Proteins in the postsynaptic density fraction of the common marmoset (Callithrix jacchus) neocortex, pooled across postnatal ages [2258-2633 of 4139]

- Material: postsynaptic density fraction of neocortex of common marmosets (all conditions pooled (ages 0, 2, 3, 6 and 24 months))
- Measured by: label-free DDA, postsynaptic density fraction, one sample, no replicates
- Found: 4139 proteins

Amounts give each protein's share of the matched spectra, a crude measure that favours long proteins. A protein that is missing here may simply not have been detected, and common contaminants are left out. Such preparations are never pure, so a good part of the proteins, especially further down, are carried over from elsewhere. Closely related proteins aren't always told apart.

id,name,amount (ppm)
gi296228096,"39S ribosomal protein L3, mitochondrial isoform X1",74
gi532506852,target of Myb protein 1 isoform 1,74
gi675670552,tyrosine-protein kinase JAK1,74
gi1061005445,DNA-binding protein SATB2,71
gi532510343,vacuolar protein sorting-associated protein 28 homolog isoform 1,71
gi1061019656,plastin-3 isoform X1,71
gi1060998649,protein kinase C alpha type,71
gi296215138,proteasome subunit alpha type-3 isoform X1,71
gi296216603,signal recognition particle receptor subunit alpha isoform X1,71
gi675708315,redox-regulatory protein FAM213A isoform X1,71
gi296192327,mitochondrial fission 1 protein,71
gi296212580,ubiquitin-conjugating enzyme E2 N isoform X1,71
gi675697881,integrin-linked protein kinase isoform X1,71
gi296194630,protein pelota homolog,71
gi675678392,proton myo-inositol cotransporter isoform X1,71
gi296198315,mitochondrial uncoupling protein 4 isoform X1,71
gi675665789,LOW QUALITY PROTEIN: cyclin-dependent kinase 5 activator 2,71
gi296230810,cytochrome c oxidase protein 20 homolog isoform X1,71
gi296232962,"evolutionarily conserved signaling intermediate in Toll pathway, mitochondrial isoform X1",71
gi1060944700,synembryn-A isoform X1,71
gi675765417,neuronal membrane glycoprotein M6-b isoform X3,71
gi532281140,shootin-1 isoform a,71
gi532517941,heterogeneous nuclear ribonucleoprotein A/B isoform a,71
gi390476349,signal recognition particle receptor subunit beta isoform X1,71
gi675760988,alpha-actinin-4 isoform X6,71
gi675650388,regulator of G-protein signaling 12,71
gi532273056,protein phosphatase 1E,71
gi296229779,peroxiredoxin-6,71
gi1060944424,liprin-alpha-1 isoform X1,71
gi675656816,matrilin-4,71
gi1060989621,afadin isoform X9,71
gi532508558,phosphatidylserine synthase 1,71
gi675682271,small nuclear ribonucleoprotein F,71
gi532284816,phytanoyl-CoA hydroxylase-interacting protein,68
gi390476648,"28S ribosomal protein S21, mitochondrial",68
gi675648419,histone H2A.Z isoform X2,68
gi675639576,"spectrin alpha chain, non-erythrocytic 1 isoform X8",68
gi675672213,mammalian ependymin-related protein 1,68
gi675664073,26S proteasome non-ATPase regulatory subunit 14,68
gi1060950647,small nuclear ribonucleoprotein Sm D1 isoform X1,68
gi167045830,glucose-6-phosphate dehydrogenase isoform b (predicted),68
gi296202488,"39S ribosomal protein L27, mitochondrial isoform X1",68
gi532513956,FAD-linked sulfhydryl oxidase ALR,68
gi532282574,unconventional myosin-Vb,68
gi390460895,gamma-aminobutyric acid receptor subunit beta-1,68
gi532211849,midline-1 isoform 1,68
gi1061007252,PERQ amino acid-rich with GYF domain-containing protein 2 isoform X1,68
gi1060941710,GRAM domain-containing protein 1B,68
gi1060997488,rab GTPase-binding effector protein 1,68
gi532446551,dnaJ homolog subfamily C member 16 precursor,68
gi296229617,syntaxin-6,68
gi296208482,DBIRD complex subunit ZNF326 isoform X1,68
gi1061020753,neuroligin-3,68
gi675709941,cytoplasmic polyadenylation element-binding protein 3 isoform X1,68
gi296229558,actin-related protein 2/3 complex subunit 5,68
gi675672743,chromobox protein homolog 3,68
gi296204296,UDP-glucose:glycoprotein glucosyltransferase 1 isoform X1,68
gi296199648,proteasome subunit beta type-1,68
gi532346477,putative E3 ubiquitin-protein ligase makorin-2 isoform 1,68
gi675705839,putative oxidoreductase GLYR1 isoform X1,68
gi532522796,monoglyceride lipase isoform 1,68
gi675661942,histone deacetylase complex subunit SAP18,68
gi532520340,tumor protein D54 isoform a,68
gi296210630,centrosomal protein of 41 kDa isoform X1,68
gi675763277,LOW QUALITY PROTEIN: protein arginine N-methyltransferase 1,68
gi675770887,translocon-associated protein subunit delta,68
gi675706581,G-protein coupled receptor family C group 5 member B,68
gi1061018459,density-regulated protein,68
gi675669716,receptor-type tyrosine-protein phosphatase F,68
gi675651940,"N(G),N(G)-dimethylarginine dimethylaminohydrolase 2",65
gi675648765,COP9 signalosome complex subunit 4,65
gi296216572,dolichyl-diphosphooligosaccharide--protein glycosyltransferase subunit STT3A,65
gi296195476,ATP-binding cassette sub-family E member 1,65
gi675729003,monoacylglycerol lipase ABHD6 isoform X1,65
gi532442067,homer protein homolog 3 isoform 1,65
gi675745911,torsin-1A-interacting protein 1 isoform X1,65
gi1060988305,receptor-type tyrosine-protein phosphatase kappa isoform X1,65
gi296229708,BMP/retinoic acid-inducible neural-specific protein 2,65
gi296208256,zinc finger Ran-binding domain-containing protein 2 isoform X1,65
gi296199313,HBS1-like protein isoform X1,65
gi675685074,LOW QUALITY PROTEIN: vacuolar protein sorting-associated protein 13C,65
gi1060948535,myosin-11,65
gi532205813,proSAAS precursor,65
gi675771057,H/ACA ribonucleoprotein complex subunit 4,65
gi675684048,serine/arginine-rich splicing factor 9,65
gi675689491,cofilin-2 isoform X2,65
gi1060958144,armadillo repeat-containing protein 8,65
gi1060963702,protein tweety homolog 3,65
gi532506465,transmembrane protein 178B precursor,65
gi296208178,"cAMP-specific 3',5'-cyclic phosphodiesterase 4B isoform X1",65
gi675661700,"pyrroline-5-carboxylate reductase 1, mitochondrial isoform X3",65
gi1060933073,LOW QUALITY PROTEIN: SLIT and NTRK-like protein 5,65
gi1060960932,rab3 GTPase-activating protein non-catalytic subunit isoform X2,65
gi296234171,serine/threonine-protein phosphatase 5 isoform X1,65
gi532510558,adherens junction-associated protein 1 precursor,65
gi532510585,putative phospholipid-transporting ATPase IB,65
gi675663802,"pyruvate dehydrogenase (acetyl-transferring) kinase isozyme 1, mitochondrial",65
gi296222558,phosphatidylinositol 3-kinase catalytic subunit type 3,65
gi296233060,calreticulin,65
gi1060933650,protein SGT1 homolog isoform X1,65
gi532450625,E3 ubiquitin-protein ligase ZNRF2,65
gi1060995577,histone deacetylase 5 isoform X1,65
gi390478647,paralemmin-3,65
gi296214371,"type 1 phosphatidylinositol 4,5-bisphosphate 4-phosphatase isoform X1",65
gi532518862,"enoyl-CoA delta isomerase 2, mitochondrial isoform 2",65
gi675638913,proteasome-associated protein ECM29 homolog,65
gi675667196,LOW QUALITY PROTEIN: complement C1q-like protein 3,65
gi675714622,netrin receptor UNC5D isoform X1,65
gi1060943807,"ATP synthase subunit g, mitochondrial",65
gi1061015607,krev interaction trapped protein 1 isoform X1,65
gi296231823,spermatogenesis-associated protein 2-like protein,65
gi532347311,protocadherin alpha-C2 isoform 1 precursor,65
gi675702500,LOW QUALITY PROTEIN: calpain-1 catalytic subunit,65
gi1060944409,"39S ribosomal protein L21, mitochondrial isoform X1",63
gi675681573,cysteine and glycine-rich protein 2,63
gi532501826,"39S ribosomal protein L53, mitochondrial",63
gi675766694,WD repeat-containing protein 13,63
gi675761564,ATP synthase subunit s-like protein isoform X1,63
gi532218399,BAG family molecular chaperone regulator 3,63
gi296200584,acyl-coenzyme A thioesterase 8 isoform X1,63
gi296230235,"centriole, cilia and spindle-associated protein",63
gi296224339,ras-related protein Rab-10,63
gi1060943564,complement C1q tumor necrosis factor-related protein 4 isoform X1,63
gi390464577,acyl-CoA-binding protein isoform X2,63
gi1060982081,gamma-aminobutyric acid receptor subunit alpha-2 isoform X1,63
gi296235341,protein XRP2 isoform X1,63
gi296196931,"protein phosphatase 2, regulatory subunit B, gamma isoform X4",63
gi296192396,LOW QUALITY PROTEIN: TSC22 domain family protein 4,63
gi532438009,transducin beta-like protein 2 precursor,63
gi532517761,CLIP-associating protein 2 isoform 2,63
gi1060980692,WD repeat and FYVE domain-containing protein 3 isoform X1,63
gi1061003528,oxysterol-binding protein-related protein 6 isoform X1,63
gi675752684,"alanine--tRNA ligase, cytoplasmic",63
gi675771061,55 kDa erythrocyte membrane protein isoform X1,63
gi296201692,glycylpeptide N-tetradecanoyltransferase 1 isoform X1,63
gi296192854,receptor expression-enhancing protein 2 isoform X1,63
gi1060948655,LOW QUALITY PROTEIN: protein very KIND,63
gi532214067,neural cell adhesion molecule 1 isoform 1 precursor,63
gi675663153,NT-3 growth factor receptor isoform X4,63
gi1060935751,ras-specific guanine nucleotide-releasing factor RalGPS1 isoform X1,63
gi1060998841,26S proteasome non-ATPase regulatory subunit 12 isoform X1,63
gi1061010271,SH2 domain-containing protein 5 isoform X1,63
gi296208047,"probable proline--tRNA ligase, mitochondrial",63
gi532278566,paladin,63
gi296204705,T-box brain protein 1,63
gi532280676,rab-like protein 6 isoform 1,63
gi296225435,mRNA-decapping enzyme 1A isoform X1,63
gi1060952519,"LOW QUALITY PROTEIN: interferon-induced, double-stranded RNA-activated protein kinase",63
gi1060942137,"NADP-dependent malic enzyme, mitochondrial isoform X1",63
gi675645303,glutaredoxin-1,63
gi532348611,potassium voltage-gated channel subfamily A member 1,63
gi675710443,opalin isoform X1,63
gi296236998,transmembrane emp24 domain-containing protein 9,63
gi296230225,nuclear pore complex protein Nup133,63
gi1060994158,mitochondrial import inner membrane translocase subunit Tim22,63
gi1060976313,40S ribosomal protein S15,60
gi532270244,copine-7 isoform a,60
gi532510954,vacuolar protein sorting-associated protein 52 homolog,60
gi532512196,histone deacetylase 2,60
gi675644001,SUN domain-containing protein 1 isoform X4,60
gi296228347,EPM2A-interacting protein 1,60
gi1060937835,probable E3 ubiquitin-protein ligase HERC1 isoform X1,60
gi675643329,protein Red,60
gi296228199,NF-kappa-B inhibitor-interacting Ras-like protein 1 isoform X1,60
gi675692604,echinoderm microtubule-associated protein-like 1 isoform X1,60
gi1060944405,"carnitine O-palmitoyltransferase 1, liver isoform isoform X2",60
gi1060937392,neuronal pentraxin receptor,60
gi390475755,RNA-binding Raly-like protein isoform X1,60
gi1060972534,LOW QUALITY PROTEIN: coatomer subunit epsilon,60
gi296196815,slit homolog 2 protein isoform X2,60
gi296227178,protein NDRG1 isoform X1,60
gi1060936958,LOW QUALITY PROTEIN: merlin,60
gi675716000,E3 ubiquitin-protein ligase MIB1,60
gi296230777,histone H2B type 3-A isoform X3,60
gi675668398,F-actin-capping protein subunit beta isoform X2,60
gi675743434,tropomyosin alpha-3 chain isoform X18,60
gi1060964760,myocyte-specific enhancer factor 2C isoform X1,60
gi532522996,RING finger protein unkempt homolog,60
gi296209005,"tryptophan--tRNA ligase, mitochondrial isoform X1",60
gi296205193,"uncharacterized protein C2orf47 homolog, mitochondrial",60
gi1060973543,E3 ubiquitin-protein ligase RNF126 isoform X1,60
gi675770441,SLIT and NTRK-like protein 4,60
gi1060940686,TNF receptor-associated factor 3 isoform X1,60
gi296201634,leucine-rich repeat-containing protein 75A isoform X1,60
gi532513354,cytoplasmic aconitate hydratase,60
gi532508339,acyl-CoA dehydrogenase family member 11,60
gi390470503,nuclear pore complex protein Nup160,60
gi675770674,myotubularin-related protein 1 isoform X1,60
gi675639803,rap guanine nucleotide exchange factor 1 isoform X1,60
gi675638154,WD40 repeat-containing protein SMU1,60
gi532518988,sortilin isoform 1 preproprotein,60
gi532513762,tubby protein homolog isoform b,60
gi390473413,"short/branched chain specific acyl-CoA dehydrogenase, mitochondrial",60
gi390473251,nucleolysin TIAR isoform X1,60
gi532279836,60S ribosomal protein L29,60
gi296219202,"peroxisomal 2,4-dienoyl-CoA reductase",60
gi1061009758,pantothenate kinase 4,60
gi1060939635,atlastin-1 isoform X1,60
gi675688767,proteasome subunit beta type-5,60
gi296227675,importin subunit alpha-3,60
gi675659914,beta-arrestin-2 isoform X1,60
gi1060937434,PHD finger-like domain-containing protein 5A,57
gi1060942657,amyloid beta A4 precursor protein-binding family B member 1,57
gi296192431,COP9 signalosome complex subunit 6,57
gi296213129,P2X purinoceptor 7 isoform X1,57
gi296214588,junctophilin-4,57
gi296215184,dehydrogenase/reductase SDR family member 7 isoform X1,57
gi296222837,cadherin-7,57
gi675666538,protein phosphatase 1 regulatory subunit 7,57
gi1060937513,nuclear pore complex protein Nup50 isoform X1,57
gi532504078,"39S ribosomal protein L49, mitochondrial",57
gi532523694,neuronal-specific septin-3 isoform B,57
gi675649612,NF-X1-type zinc finger protein NFXL1 isoform X1,57
gi675730804,cellular nucleic acid-binding protein isoform X1,57
gi1060938280,enhancer of mRNA-decapping protein 3,57
gi1060944570,"39S ribosomal protein L23, mitochondrial",57
gi296190956,"endonuclease G, mitochondrial",57
gi296192489,28 kDa heat- and acid-stable phosphoprotein,57
gi296208065,phospholipid phosphatase 3,57
gi532217525,chromatin target of PRMT1 protein isoform 2,57
gi532284308,"glutamate receptor, ionotropic kainate 2 isoform 1 precursor",57
gi1061009517,rho GTPase-activating protein 12,57
gi675717915,neuropilin and tolloid-like protein 1 isoform X1,57
gi675637173,intracellular hyaluronan-binding protein 4 isoform X1,57
gi675657271,syntaxin-16 isoform X1,57
gi296195917,ragulator complex protein LAMTOR3,57
gi296193304,glutamate receptor 1 isoform X2,57
gi1060935911,"spectrin alpha chain, non-erythrocytic 1 isoform X2",57
gi675658616,protein LSM12 homolog,57
gi532444827,G protein-coupled receptor kinase 6 isoform B,57
gi532514872,E3 ubiquitin-protein ligase HERC2,57
gi675670157,non-specific lipid-transfer protein isoform X1,57
gi296212608,methionine aminopeptidase 2,57
gi296204130,"39S ribosomal protein L46, mitochondrial",57
gi1060990712,LOW QUALITY PROTEIN: protein shisa-6 homolog,57
gi296211457,ATP-binding cassette sub-family D member 2 isoform X1,57
gi296205731,cullin-3,57
gi1060998939,LOW QUALITY PROTEIN: protein sidekick-2,57
gi1060960046,CUGBP Elav-like family member 3,57
gi675657265,ras-related protein Rab-22A,57
gi296210500,putative RNA-binding protein Luc7-like 2 isoform X2,57
gi675750539,cytochrome c oxidase assembly factor 6 homolog isoform X1,57
gi296195460,"methylmalonic aciduria type A protein, mitochondrial isoform X2",57
gi296191890,inward rectifier potassium channel 4,57
gi1060971831,nuclear pore glycoprotein p62,57
gi1060949073,thioredoxin-like protein 1 isoform X1,57
gi1060945675,LOW QUALITY PROTEIN: coronin-7,57
gi675663880,glutamate decarboxylase 1 isoform X1,57
gi675733207,tyrosine-protein kinase Lyn isoform X2,57
gi1060958503,tubulin alpha-1B chain-like,57
gi296230264,protein stum homolog,57
gi390468269,"cytochrome c oxidase subunit 6A1, mitochondrial",57
gi296211668,LETM1 domain-containing protein 1 isoform X1,57
gi675684963,SAFB-like transcription modulator isoform X3,57
gi1060946028,synaptotagmin-17 isoform X1,57
gi532524190,piggyBac transposable element-derived protein 5,57
gi390474828,"39S ribosomal protein L47, mitochondrial",57
gi296233707,26S proteasome non-ATPase regulatory subunit 8,57
gi532449429,serine/threonine-protein phosphatase 6 regulatory ankyrin repeat subunit A isoform a,57
gi532521172,cAMP-dependent protein kinase catalytic subunit alpha isoform 1,55
gi296200183,synaptosomal-associated protein 25 isoform X2,55
gi532214691,disco-interacting protein 2 homolog A isoform a,55
gi675638791,FSD1-like protein isoform X1,55
gi1060935106,mitochondrial import receptor subunit TOM5 homolog,55
gi1060944012,RAS guanyl-releasing protein 2 isoform X1,55
gi1060962615,actin-like protein 6B isoform X1,55
gi675679753,chromobox protein homolog 5 isoform X1,55
gi675769377,leucine-rich repeat and calponin homology domain-containing protein 2 isoform X1,55
gi675721084,small nuclear ribonucleoprotein G isoform X1,55
gi390480027,60S ribosomal protein L36a isoform X1,55
gi675729311,synaptoporin isoform X1,55
gi1060955024,RNA pseudouridylate synthase domain-containing protein 3,55
gi1060945431,3-phosphoinositide-dependent protein kinase 1 isoform X1,55
gi296207025,PITH domain-containing protein 1,55
gi675663050,AP-3 complex subunit sigma-2 isoform X1,55
gi675757873,choline transporter-like protein 2 isoform X1,55
gi675720081,receptor expression-enhancing protein 1 isoform X1,55
gi675663527,nucleoporin NUP53 isoform X1,55
gi296207538,splicing factor 3A subunit 3 isoform X1,55
gi532510214,U1 small nuclear ribonucleoprotein A,55
gi1060943532,CUGBP Elav-like family member 1 isoform X1,55
gi296216963,"probable asparagine--tRNA ligase, mitochondrial isoform X1",55
gi390458881,polymerase delta-interacting protein 3,55
gi532510317,repulsive guidance molecule A isoform 3,55
gi675730568,transmembrane protein 43,55
gi675687851,signal recognition particle 14 kDa protein,55
gi532511882,protein LSM14 homolog A isoform b,55
gi390463383,profilin-1,55
gi296205570,probable hydrolase PNKD isoform X1,55
gi296191340,"39S ribosomal protein L40, mitochondrial",55
gi1060999116,"NADPH:adrenodoxin oxidoreductase, mitochondrial",55
gi532513016,potassium/sodium hyperpolarization-activated cyclic nucleotide-gated channel 1,55
gi675637832,multiple PDZ domain protein isoform X1,55
gi675658057,dual specificity mitogen-activated protein kinase kinase 4 isoform X1,55
gi296232048,superoxide dismutase,55
gi1060977693,LOW QUALITY PROTEIN: peroxisomal acyl-coenzyme A oxidase 3,55
gi532346361,immunoglobulin superfamily member 3 isoform 2 precursor,55
gi1060952527,HEAT repeat-containing protein 5B isoform X3,55
gi296230303,signal recognition particle 9 kDa protein,55
gi296228376,serine/threonine-protein kinase OSR1 isoform X1,55
gi1060939569,40S ribosomal protein S29 isoform X2,55
gi1060937867,casein kinase I isoform X1,55
gi675704084,GTPase HRas isoform X1,55
gi675766319,renin receptor,52
gi1060943647,thioredoxin-related transmembrane protein 2 isoform X1,52
gi296191707,developmentally-regulated GTP-binding protein 1 isoform X1,52
gi675706706,DCN1-like protein 3,52
gi532516208,spartin,52
gi675697490,stromal interaction molecule 1,52
gi296204918,"40S ribosomal protein S4, X isoform-like",52
gi296223341,charged multivesicular body protein 3,52
gi296212019,"coenzyme Q-binding protein COQ10 homolog A, mitochondrial isoform X1",52
gi1061013882,ankyrin repeat and MYND domain-containing protein 2 isoform X1,52
gi532523718,voltage-gated potassium channel subunit beta-1 isoform 3,52
gi1061007130,uncharacterized protein C2orf72 homolog,52
gi675660502,"39S ribosomal protein L10, mitochondrial isoform X2",52
gi675746831,transmembrane and coiled-coil domain-containing protein 1,52
gi1060993855,cadherin-4,52
gi1060956077,regulator of G-protein signaling 20 isoform X2,52
gi675681627,synaptotagmin-1 isoform X2,52
gi675720115,MICOS complex subunit MIC60 isoform X7,52
gi1061012765,monocarboxylate transporter 1,52
gi296205174,raftlin-2 isoform X1,52
gi296211820,ubiquitin-conjugating enzyme E2 L3,52
gi532272014,adipocyte plasma membrane-associated protein,52
gi675741708,"28S ribosomal protein S17, mitochondrial",52
gi675655259,constitutive coactivator of peroxisome proliferator-activated receptor gamma isoform X1,52
gi296235957,protocadherin-19 isoform X1,52
gi1060933941,SHC-transforming protein 3 isoform X1,52
gi296217072,"glucose 1,6-bisphosphate synthase isoform X1",52
gi296217407,mitochondrial import inner membrane translocase subunit Tim10 B,52
gi296235823,"ATP-binding cassette sub-family B member 7, mitochondrial isoform X1",52
gi532348715,BCL2L2-PABPN1 protein,52
gi675640304,"39S ribosomal protein L41, mitochondrial",52
gi532514800,macoilin,52
gi532216479,putative adenosylhomocysteinase 3 isoform a,52
gi1060957554,neuroligin-1 isoform X1,52
gi296216647,amyloid-like protein 2 isoform X1,52
gi1060991030,tubulin-specific chaperone D,52
gi532271344,phostensin,52
gi296194267,secretory carrier-associated membrane protein 1 isoform X1,52
gi296198832,F-box/LRR-repeat protein 4 isoform X1,52
gi296207396,"adenylate kinase 2, mitochondrial isoform X1",52
gi532442163,"threonine--tRNA ligase, mitochondrial isoform a",52
gi532208145,protein KIBRA isoform 1,52
gi390458452,LOW QUALITY PROTEIN: protein PRRC2B,52
gi1060948800,catenin alpha-3 isoform X1,52
gi296207340,alpha-taxilin isoform X1,52
gi296220532,cell division cycle and apoptosis regulator protein 1 isoform X1,52
gi296227904,U2 snRNP-associated SURP motif-containing protein isoform X1,52
gi296225377,WD repeat-containing protein 82,52
gi675680471,"serine hydroxymethyltransferase, mitochondrial isoform X2",52
gi296221154,STE20-like serine/threonine-protein kinase isoform X1,52
gi296194829,"threonine--tRNA ligase, cytoplasmic isoform X1",52
gi1060997842,luc7-like protein 3 isoform X1,52
gi1060978583,glycine receptor subunit beta,52
gi675637258,cytosolic carboxypeptidase 1 isoform X7,52
gi1060966261,adenylate cyclase type 2,52
gi296200613,nuclear receptor coactivator 5 isoform X2,52
gi1060944476,"LOW QUALITY PROTEIN: cysteine--tRNA ligase, cytoplasmic",52
gi296231250,cadherin-8 isoform X1,52
gi675723565,zinc finger protein 512 isoform X1,52
gi675706818,ubiquitin carboxyl-terminal hydrolase 31,52
gi675669534,regulating synaptic membrane exocytosis protein 3 isoform X2,49
gi675707025,germ cell-specific gene 1-like protein,49
gi1060954545,protein kinase C delta type,49
gi1060950393,nucleoporin SEH1 isoform X1,49
gi1060978659,fibrinogen gamma chain,49
gi1061019828,dedicator of cytokinesis protein 11 isoform X1,49
gi675640864,phosphatidylinositol transfer protein beta isoform isoform X1,49
gi675636219,gamma-tubulin complex component 3,49
gi675743296,DENN domain-containing protein 4B,49
gi532436983,"cytochrome c oxidase subunit 7A2, mitochondrial precursor",49
gi1060948412,LOW QUALITY PROTEIN: BCL2/adenovirus E1B 19 kDa protein-interacting protein 3,49
gi390461164,histone H1.4,49
gi1060947419,sorbin and SH3 domain-containing protein 1 isoform X11,49